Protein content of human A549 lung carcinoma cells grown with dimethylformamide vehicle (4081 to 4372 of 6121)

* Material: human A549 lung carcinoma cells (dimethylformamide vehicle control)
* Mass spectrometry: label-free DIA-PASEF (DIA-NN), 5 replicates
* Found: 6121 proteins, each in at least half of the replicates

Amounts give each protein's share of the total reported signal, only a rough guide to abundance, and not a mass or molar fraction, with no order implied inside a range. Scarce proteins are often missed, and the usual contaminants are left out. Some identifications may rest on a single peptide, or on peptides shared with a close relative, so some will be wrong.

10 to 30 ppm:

| gene | name |
| --- | --- |
| ABCB10 | ATP-binding cassette sub-family B member 10, mitochondrial |
| ACAD11 | Acyl-CoA dehydrogenase family member 11 |
| ACSF3 | Malonate--CoA ligase ACSF3, mitochondrial |
| ACTN2 | Alpha-actinin-2 |
| ADD3 | Gamma-adducin |
| AGO1 | Protein argonaute-1 |
| AKAP10 | A-kinase anchor protein 10, mitochondrial |
| AKT1 | RAC-alpha serine/threonine-protein kinase |
| ARAF | Serine/threonine-protein kinase A-Raf |
| ARHGEF10 | Rho guanine nucleotide exchange factor 10 |
| ARHGEF12 | Rho guanine nucleotide exchange factor 12 |
| ARID4B | AT-rich interactive domain-containing protein 4B |
| ASS1 | Argininosuccinate synthase |
| ATF6B | Cyclic AMP-dependent transcription factor ATF-6 beta |
| ATM | Serine-protein kinase ATM |
| ATP5MF-PTCD1 | Pentatricopeptide repeat-containing protein 1, mitochondrial |
| ATP6AP1 | V-type proton ATPase subunit S1 |
| ATP6AP2 | Renin receptor |
| AUP1 | Lipid droplet-regulating VLDL assembly factor AUP1 |
| AVL9 | Late secretory pathway protein AVL9 homolog |
| B3GAT3 | Galactosylgalactosylxylosylprotein 3-beta-glucuronosyltransferase 3 |
| BABAM1 | BRISC and BRCA1-A complex member 1 |
| BAG5 | BAG family molecular chaperone regulator 5 |
| BCL10 | B-cell lymphoma/leukemia 10 |
| BCR | Breakpoint cluster region protein |
| BDH2 | Dehydrogenase/reductase SDR family member 6 |
| BICDL2 | BICD family-like cargo adapter 2 |
| BNIP1 | Vesicle transport protein SEC20 |
| BPHL | Serine hydrolase BPHL |
| C2CD5 | C2 domain-containing protein 5 |
| CA8 | Carbonic anhydrase-related protein |
| CABLES1 | CDK5 and ABL1 enzyme substrate 1 |
| CANT1 | Soluble calcium-activated nucleotidase 1 |
| CASTOR2 | Cytosolic arginine sensor for mTORC1 subunit 2 |
| CBS | Cystathionine beta-synthase |
| CC2D1A | Coiled-coil and C2 domain-containing protein 1A |
| CCDC102A | Coiled-coil domain-containing protein 102A |
| CCDC25 | Coiled-coil domain-containing protein 25 |
| CCDC97 | Coiled-coil domain-containing protein 97 |
| CCZ1B | Vacuolar fusion protein CCZ1 homolog B |
| CD58 | Lymphocyte function-associated antigen 3 |
| CDH17 | Cadherin-17 |
| CENPK | Centromere protein K |
| CEP43 | Centrosomal protein 43 |
| CHD1 | Chromodomain-helicase-DNA-binding protein 1 |
| CHEK2 | Serine/threonine-protein kinase Chk2 |
| CIC | Protein capicua homolog |
| CIRBP | Cold-inducible RNA-binding protein |
| CLK4 | Dual specificity protein kinase CLK4 |
| COG1 | Conserved oligomeric Golgi complex subunit 1 |
| COG2 | Conserved oligomeric Golgi complex subunit 2 |
| COG6 | Conserved oligomeric Golgi complex subunit 6 |
| COIL | Coilin |
| COL18A1 | Collagen alpha-1(XVIII) chain |
| COMMD1 | COMM domain-containing protein 1 |
| COQ6 | Ubiquinone biosynthesis monooxygenase COQ6, mitochondrial |
| COQ7 | NADPH-dependent 3-demethoxyubiquinone 3-hydroxylase, mitochondrial |
| COQ8A | Atypical kinase COQ8A, mitochondrial |
| CSNK1G3 | Casein kinase I isoform gamma-3 |
| CXorf38 | Uncharacterized protein CXorf38 |
| DAGLB | Diacylglycerol lipase-beta |
| DAXX | Death domain-associated protein 6 |
| DCTN6 | Dynactin subunit 6 |
| DENND5B | DENN domain-containing protein 5B |
| DGUOK | Deoxyguanosine kinase, mitochondrial |
| DICER1 | Endoribonuclease Dicer |
| DNAJB12 | DnaJ homolog subfamily B member 12 |
| DOCK1 | Dedicator of cytokinesis protein 1 |
| DST | Dystonin |
| ELF1 | ETS-related transcription factor Elf-1 |
| ELF3 | ETS-related transcription factor Elf-3 |
| EMC6 | ER membrane protein complex subunit 6 |
| EML3 | Echinoderm microtubule-associated protein-like 3 |
| EPB41L5 | Band 4.1-like protein 5 |
| EPM2AIP1 | EPM2A-interacting protein 1 |
| EVPL | Envoplakin |
| FAM114A2 | Protein FAM114A2 |
| FBLIM1 | Filamin-binding LIM protein 1 |
| FBXO21 | F-box only protein 21 |
| FCSK | L-fucose kinase |
| FHIP2A | FHF complex subunit HOOK interacting protein 2A |
| FKBP15 | FK506-binding protein 15 |
| FMR1 | Fragile X messenger ribonucleoprotein 1 |
| FUCA2 | Plasma alpha-L-fucosidase |
| FYCO1 | FYVE and coiled-coil domain-containing protein 1 |
| GATB | Glutamyl-tRNA(Gln) amidotransferase subunit B, mitochondrial |
| GATM | Glycine amidinotransferase, mitochondrial |
| GET1 | Guided entry of tail-anchored proteins factor 1 |
| GGA1 | ADP-ribosylation factor-binding protein GGA1 |
| GINS4 | DNA replication complex GINS protein SLD5 |
| GLMN | Glomulin |
| GNPDA2 | Glucosamine-6-phosphate deaminase 2 |
| GOLM1 | Golgi membrane protein 1 |
| GPAA1 | GPI-anchor transamidase component GPAA1 |
| GPR107 | Protein GPR107 |
| GRAMD1B | GRAM domain containing 1B |
| GTF2F2 | General transcription factor IIF subunit 2 |
| HAGH | Hydroxyacylglutathione hydrolase, mitochondrial |
| HAUS6 | HAUS augmin-like complex subunit 6 |
| HIF1AN | Hypoxia-inducible factor 1-alpha inhibitor |
| HIRIP3 | HIRA-interacting protein 3 |
| HS2ST1 | Heparan sulfate 2-O-sulfotransferase 1 |
| HSPA13 | Heat shock 70 kDa protein 13 |
| HYCC1 | Hyccin |
| HYPK | Huntingtin-interacting protein K |
| IFIT5 | Interferon-induced protein with tetratricopeptide repeats 5 |
| IFT20 | Intraflagellar transport protein 20 homolog |
| IGF1R | Insulin-like growth factor 1 receptor |
| INPPL1 | Phosphatidylinositol 3,4,5-trisphosphate 5-phosphatase 2 |
| IQSEC2 | IQ motif and SEC7 domain-containing protein 2 |
| ITM2C | Integral membrane protein 2C |
| KATNAL1 | Katanin p60 ATPase-containing subunit A-like 1 |
| KIDINS220 | Kinase D-interacting substrate of 220 kDa |
| KIF21A | Kinesin-like protein KIF21A |
| KIF3A | Kinesin-like protein KIF3A |
| KYAT1 | Kynurenine--oxoglutarate transaminase 1 |
| LAPTM4A | Lysosomal-associated transmembrane protein 4A |
| LGMN | Legumain |
| LPIN3 | Phosphatidate phosphatase LPIN3 |
| LRRC8A | Volume-regulated anion channel subunit LRRC8A |
| LRRC8E | Volume-regulated anion channel subunit LRRC8E |
| LRRK2 | Leucine-rich repeat serine/threonine-protein kinase 2 |
| LRSAM1 | E3 ubiquitin-protein ligase LRSAM1 |
| MAN1B1 | alpha-1,2-Mannosidase |
| MAOA | Amine oxidase [flavin-containing] A |
| MARS2 | Methionine--tRNA ligase, mitochondrial |
| MAU2 | MAU2 chromatid cohesion factor homolog |
| MB | Myoglobin |
| MCFD2 | Multiple coagulation factor deficiency protein 2 |
| MCMBP | Mini-chromosome maintenance complex-binding protein |
| MFSD3 | Major facilitator superfamily domain-containing protein 3 |
| MIF4GD | MIF4G domain-containing protein |
| MPHOSPH6 | M-phase phosphoprotein 6 |
| MRPL11 | Large ribosomal subunit protein uL11m |
| MRPL2 | Large ribosomal subunit protein uL2m |
| MRPL35 | Large ribosomal subunit protein bL35m |
| MTA3 | Metastasis-associated protein MTA3 |
| MTFR1L | Mitochondrial fission regulator 1-like |
| MTM1 | Myotubularin |
| MTMR2 | Phosphatidylinositol-3,5-bisphosphate 3-phosphatase MTMR2 |
| MVD | Diphosphomevalonate decarboxylase |
| NCOR2 | Nuclear receptor corepressor 2 |
| NDUFAF5 | Arginine-hydroxylase NDUFAF5, mitochondrial |
| NEMF | Ribosome quality control complex subunit NEMF |
| NEMP1 | Nuclear envelope integral membrane protein 1 |
| NFKB1 | Nuclear factor NF-kappa-B p105 subunit |
| NGLY1 | Peptide-N(4)-(N-acetyl-beta-glucosaminyl)asparagine amidase |
| NIF3L1 | NIF3-like protein 1 |
| NKRF | NF-kappa-B-repressing factor |
| NMNAT1 | Nicotinamide/nicotinic acid mononucleotide adenylyltransferase 1 |
| NMT2 | Glycylpeptide N-tetradecanoyltransferase 2 |
| NOL8 | Nucleolar protein 8 |
| NOM1 | Nucleolar MIF4G domain-containing protein 1 |
| NT5DC3 | 5'-nucleotidase domain-containing protein 3 |
| NUDT4 | Diphosphoinositol polyphosphate phosphohydrolase 2 |
| NUDT8 | Mitochondrial coenzyme A diphosphatase NUDT8 |
| OGFOD2 | 2-oxoglutarate and iron-dependent oxygenase domain-containing protein 2 |
| ORC2 | Origin recognition complex subunit 2 |
| PANK3 | Pantothenate kinase 3 |
| PARG | Poly(ADP-ribose) glycohydrolase |
| PARP9 | Protein mono-ADP-ribosyltransferase PARP9 |
| PBLD | Phenazine biosynthesis-like domain-containing protein |
| PCMTD1 | Protein-L-isoaspartate O-methyltransferase domain-containing protein 1 |
| PDCD2 | Programmed cell death protein 2 |
| PELO | Protein pelota homolog |
| PEX1 | Peroxisomal ATPase PEX1 |
| PEX11B | Peroxisomal membrane protein 11B |
| PEX19 | Peroxisomal biogenesis factor 19 |
| PEX6 | Peroxisomal ATPase PEX6 |
| PGS1 | CDP-diacylglycerol--glycerol-3-phosphate 3-phosphatidyltransferase, mitochondrial |
| PHF14 | PHD finger protein 14 |
| PHKG2 | Phosphorylase b kinase gamma catalytic chain, liver/testis isoform |
| PIK3C3 | Phosphatidylinositol 3-kinase catalytic subunit type 3 |
| PIN1 | Peptidyl-prolyl cis-trans isomerase NIMA-interacting 1 |
| PIP4K2C | Phosphatidylinositol 5-phosphate 4-kinase type-2 gamma |
| PLAAT3 | Phospholipase A and acyltransferase 3 |
| PLCD3 | 1-phosphatidylinositol 4,5-bisphosphate phosphodiesterase delta-3 |
| PM20D2 | Xaa-Arg dipeptidase |
| PNKD | Probable thioesterase PNKD |
| PNPLA2 | Patatin-like phospholipase domain-containing protein 2 |
| POGLUT1 | Protein O-glucosyltransferase 1 |
| POGLUT3 | Protein O-glucosyltransferase 3 |
| POLB | DNA polymerase beta |
| POLG | DNA polymerase subunit gamma-1 |
| POLR3E | DNA-directed RNA polymerase III subunit RPC5 |
| POP4 | Ribonuclease P protein subunit p29 |
| POP5 | Ribonuclease P/MRP protein subunit POP5 |
| POT1 | Protection of telomeres protein 1 |
| PPP1R9B | Neurabin-2 |
| PPP2R5C | Serine/threonine-protein phosphatase 2A 56 kDa regulatory subunit gamma isoform |
| PRCP | Lysosomal Pro-X carboxypeptidase |
| PRKD2 | Serine/threonine-protein kinase D2 |
| PRKD3 | Serine/threonine-protein kinase D3 |
| PRRC1 | Protein PRRC1 |
| PRRC2B | Protein PRRC2B |
| PYGM | Glycogen phosphorylase, muscle form |
| PYROXD2 | Pyridine nucleotide-disulfide oxidoreductase domain-containing protein 2 |
| RAB3IL1 | Guanine nucleotide exchange factor for Rab-3A |
| RABEP2 | Rab GTPase-binding effector protein 2 |
| RALGAPA1 | Ral GTPase-activating protein subunit alpha-1 |
| RANBP9 | Ran-binding protein 9 |
| RBMS1 | RNA-binding motif, single-stranded-interacting protein 1 |
| RCCD1 | RCC1 domain-containing protein 1 |
| RIOK1 | Serine/threonine-protein kinase RIO1 |
| RIPK2 | Receptor-interacting serine/threonine-protein kinase 2 |
| RMI2 | RecQ-mediated genome instability protein 2 |
| RNF113A | E3 ubiquitin-protein ligase RNF113A |
| RNF40 | E3 ubiquitin-protein ligase BRE1B |
| SENP3 | Sentrin-specific protease 3 |
| SEPTIN8 | Septin-8 |
| SETD1A | Histone-lysine N-methyltransferase SETD1A |
| SFXN2 | Sideroflexin-2 |
| SH3GLB1 | Endophilin-B1 |
| SH3PXD2B | SH3 and PX domain-containing protein 2B |
| SHKBP1 | SH3KBP1-binding protein 1 |
| SLC22A3 | Solute carrier family 22 member 3 |
| SLC29A3 | Equilibrative nucleoside transporter 3 |
| SLC35B2 | Adenosine 3'-phospho 5'-phosphosulfate transporter 1 |
| SLC38A10 | Solute carrier family 38 member 10 |
| SLFN11 | Schlafen family member 11 |
| SLFN5 | Schlafen family member 5 |
| SMAD4 | Mothers against decapentaplegic homolog 4 |
| SMC5 | Structural maintenance of chromosomes protein 5 |
| SMN1 | Survival motor neuron protein |
| SNAP29 | Synaptosomal-associated protein 29 |
| SNRNP27 | U4/U6.U5 small nuclear ribonucleoprotein 27 kDa protein |
| SOD2 | Superoxide dismutase [Mn], mitochondrial |
| SPIN1 | Spindlin-1 |
| SPOUT1 | 28S rRNA (uridine-N(3))-methyltransferase |
| SQLE | Squalene monooxygenase |
| SSR3 | Translocon-associated protein subunit gamma |
| STK38L | Serine/threonine-protein kinase 38-like |
| STRBP | Spermatid perinuclear RNA-binding protein |
| SUSD2 | Sushi domain-containing protein 2 |
| SYNM | Synemin |
| SYNRG | Synergin gamma |
| TACO1 | Translational activator of cytochrome c oxidase 1 |
| TAF6L | TAF6-like RNA polymerase II p300/CBP-associated factor-associated factor 65 kDa subunit 6L |
| TAPBP | Tapasin |
| TARBP1 | tRNA (guanosine(18)-2'-O)-methyltransferase TARBP1 |
| TCIRG1 | V-type proton ATPase 116 kDa subunit a 3 |
| TCP11L1 | T-complex protein 11-like protein 1 |
| TDP1 | Tyrosyl-DNA phosphodiesterase 1 |
| TDRD7 | Tudor domain-containing protein 7 |
| TFB1M | Dimethyladenosine transferase 1, mitochondrial |
| TIMM21 | Mitochondrial import inner membrane translocase subunit Tim21 |
| TLN2 | Talin-2 |
| TMEM106B | Transmembrane protein 106B |
| TMEM165 | Putative divalent cation/proton antiporter TMEM165 |
| TMEM184C | Transmembrane protein 184C |
| TMEM245 | Transmembrane protein 245 |
| TPST1 | Protein-tyrosine sulfotransferase 1 |
| TRAPPC2L | Trafficking protein particle complex subunit 2-like protein |
| TRIM11 | E3 ubiquitin-protein ligase TRIM11 |
| TRIM26 | Tripartite motif-containing protein 26 |
| TRIM33 | E3 ubiquitin-protein ligase TRIM33 |
| TRIM59-IFT80 | Tripartite motif-containing protein 59 |
| TRIM65 | E3 ubiquitin-protein ligase TRIM65 |
| TSKU | Tsukushi |
| TSR2 | Pre-rRNA-processing protein TSR2 homolog |
| TXLNG | Gamma-taxilin |
| TXNL4A | Thioredoxin-like protein 4A |
| UAP1 | UDP-N-acetylhexosamine pyrophosphorylase |
| UBASH3B | Ubiquitin-associated and SH3 domain-containing protein B |
| UBE2C | Ubiquitin-conjugating enzyme E2 C |
| UBE2G2 | Ubiquitin-conjugating enzyme E2 G2 |
| UBE3A | Ubiquitin-protein ligase E3A |
| USP24 | Ubiquitin carboxyl-terminal hydrolase 24 |
| UXT | Protein UXT |
| VEZF1 | Vascular endothelial zinc finger 1 |
| VPS36 | Vacuolar protein-sorting-associated protein 36 |
| VRK2 | Serine/threonine-protein kinase VRK2 |
| VTI1B | Vesicle transport through interaction with t-SNAREs homolog 1B |
| WASHC2A | WASH complex subunit 2A |
| WDR4 | tRNA (guanine-N(7)-)-methyltransferase non-catalytic subunit WDR4 |
| WDR70 | WD repeat-containing protein 70 |
| XPNPEP1 | Xaa-Pro aminopeptidase 1 |
| XPO6 | Exportin-6 |
| XPR1 | Solute carrier family 53 member 1 |
| XXYLT1 | Xyloside xylosyltransferase 1 |
| XYLB | Xylulose kinase |
| YIPF6 | Protein YIPF6 |
| YTHDC1 | YTH domain-containing protein 1 |
| YY1 | Transcriptional repressor protein YY1 |
| ZBED1 | E3 SUMO-protein ligase ZBED1 |
| ZC3H7B | Zinc finger CCCH domain-containing protein 7B |
| ZFY | Zinc finger Y-chromosomal protein |
| ZFYVE16 | Zinc finger FYVE domain-containing protein 16 |
| ZMYM3 | Zinc finger MYM-type protein 3 |
| ZMYM4 | Zinc finger MYM-type protein 4 |
| ZNF219 | Zinc finger protein 219 |
| ZNG1F | Zinc-regulated GTPase metalloprotein activator 1F |